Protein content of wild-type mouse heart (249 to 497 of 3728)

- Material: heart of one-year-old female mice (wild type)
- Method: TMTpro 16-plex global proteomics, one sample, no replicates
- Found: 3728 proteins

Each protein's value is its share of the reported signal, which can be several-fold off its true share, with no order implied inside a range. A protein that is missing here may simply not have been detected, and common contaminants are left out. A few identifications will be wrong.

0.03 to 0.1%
- Acad10
- Actn1
- Actn4
- Adss1
- Afg3l2
- Ahsg
- Aldh1a1
- Anxa2
- Anxa5
- Apoa4
- Arhgdia
- Atic
- Atp5f1e
- Atp5mg
- Auh
- Bag3
- Ca1
- Calr
- Cand1
- Canx
- Cap1
- Cavin2
- Cct2
- Cct3
- Cct4
- Cct5
- Cct6a
- Cct7
- Cct8
- Cdh13
- Cfl2
- Cisd1
- Clybl
- Coq8a
- Cox7c
- Cp
- Crip2
- Ctnna1
- Ctnnb1
- Ctsd
- Dbt
- Dcn
- Dctn1
- Dnm1l
- Dstn
- Eci2
- Eef1g
- Ehd1
- Ehd4
- Eif3a
- Eif4a1
- Eprs1
- Fhl2
- Flnb
- Gc
- Gpd2
- Gpx1
- Grpel1
- Gsn
- Gstk1
- Gsto1
- Gstp1
- H1-2
- H2ax
- H3c1
- H4c1
- Hnrnpa2b1
- Hnrnpd
- Hnrnpk
- Hnrnpm
- Hnrnpu
- Hsd17b10
- Hsdl2
- Hspb1
- Iars2
- Idh3g
- Igkc
- Iqgap1
- Jmjd6
- Kng1
- Lamb2
- Lap3
- Lgals1
- Lmnb1
- Lmnb2
- Lonp1
- Lum
- Macf1
- Maob
- Map4
- Mccc1
- Mccc2
- Me1
- Mmut
- Mpc2
- Mthfd1
- Mug1
- Myh10
- Myl6
- Nampt
- Ncl
- Ndufa3
- Ndufb10
- Ndufb11
- Ndufb4
- Ndufb7
- Ndufc2
- Ndufs5
- Ndufs7
- Ndufs8
- Nid1
- Nme2
- Npepps
- Park7
- Pccb
- Pdhx
- Pdia3
- Pdia4
- Pdlim5
- Pebp1
- Pfn1
- Plg
- Ppa2
- Ppia
- Ppif
- Ppp2r1a
- Psma4
- Psmc3
- Psmd1
- Psmd2
- Psme1
- Rab1a
- Rack1
- Rdx
- Rmdn1
- Rnh1
- Rps27a
- Rps3
- Rsu1
- S100a1
- Samm50
- Serpina3k
- Serpinb6
- Serpinc1
- Slc25a20
- Stip1
- Suclg2
- Tagln2
- Tcp1
- Timm44
- Tkt
- Tpt1
- Trap1
- Ugp2
- Uqcrh
- Uqcrq
- Wdr1

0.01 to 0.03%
- Ablim1
- Acad9
- Acadsb
- Aco1
- Adk
- Ak2
- Ak3
- Aldh5a1
- Anxa1
- Anxa11
- Anxa7
- Apeh
- Arpc2
- Atad3a
- Bsg
- C1qbp
- Capn2
- Cav1
- Cavin4
- Cdh2
- Clic4
- Clu
- Cndp2
- Copg1
- Coq9
- Dars1
- Dbi
- Ddb1
- Ddx3x
- Dhrs4
- Eif5a
- Epb41
- Ezr
- Gda
- Glod4
- H2ac20
- Hmgcl
- Hsd17b4
- Hspa4l
- Hspb6
- Ighg2b
- Ilk
- Isoc2a
- Itgb1
- Itih4
- Jup
- Kif5b
- Kpnb1
- Kyat3
- Lama4
- Lta4h
- Me3
- Mpp1
- Mtnd4
- Myl12b
- Mylk
- Myo1c
- Ndrg2
- Ndufb6
- Ndufb9
- Oat
- Ogn
- Paics
- Pdcd6ip
- Pdia6
- Pdk2
- Pgd
- Plin3
- Pnp
- Por
- Ppib
- Psma1
- Psma3
- Psmc2
- Psmd11
- Ranbp2
- Rap1b
- Rplp0
- Rps4x
- Rps9
- Serpinh1
- Smyd1
- Snta1
- St13
- Taldo1
- Tkfc
- Top2b
- Tpm4
- Txn
- Usp5
- Vps35
- Vwa5a